**Sftpa1 Pulmonary surfactant-associated protein A in Mus musculus**

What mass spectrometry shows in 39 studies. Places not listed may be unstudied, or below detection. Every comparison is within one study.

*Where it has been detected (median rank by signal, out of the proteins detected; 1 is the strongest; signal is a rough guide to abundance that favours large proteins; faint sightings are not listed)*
bronchoalveolar lavage fluid | rank 28 of 690 (4 studies, 6 to 37)
lung | rank 290 of 5000 (21 studies, middle half 210 to 570)
alveolar macrophages | rank 290 of 4000 (1 study)
alveolar type 2 cells | rank 960 of 3700 (1 study)
lung tumor | rank 1800 of 5000 (2 studies, 1100 to 2600)
lung neutrophils | rank 2000 of 4000 (2 studies, 1800 to 2200)

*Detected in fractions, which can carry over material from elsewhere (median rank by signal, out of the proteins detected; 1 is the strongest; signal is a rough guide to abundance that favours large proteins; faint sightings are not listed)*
bronchoalveolar lavage fluid, extracellular vesicles | rank 8 of 280 (2 studies, 5 to 11)
lung, nuclear extract | rank 85 of 7400 (1 study)
lung, extracellular vesicles | rank 82 of 2600 (1 study)
lung, insoluble fraction | rank 88 of 2000 (1 study)
lung, integral membranes | rank 260 of 2200 (1 study)

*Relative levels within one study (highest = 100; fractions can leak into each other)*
lung 100

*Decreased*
bronchoalveolar lavage fluid of mice after intratracheal instillation; carbon black (162 µg, day 1) vs vehicle control: 2.6-fold (n=3)
bronchoalveolar lavage fluid of mice; LPS (48 h) vs unchallenged, wild type mice: 1.9-fold
lung tissue of mice; bleomycin vs saline, in Vcan heterozygous mice: 6.2-fold (n=3)
lung of adult C57BL/6J mice; bleomycin (21 days) vs PBS, in wild type: 1.6-fold (n=3)

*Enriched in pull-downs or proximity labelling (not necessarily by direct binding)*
lung tissue of mice; ECM enrichment vs non-enriched lysate: 2.1-fold (n=6, technical repeats)

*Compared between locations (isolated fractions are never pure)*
Mus musculus; lung vs kidney: quantified only in lung (n=3)
Mus musculus nuclear extract; lung vs liver, ZT10: quantified only in Lung ZT10 (n=3)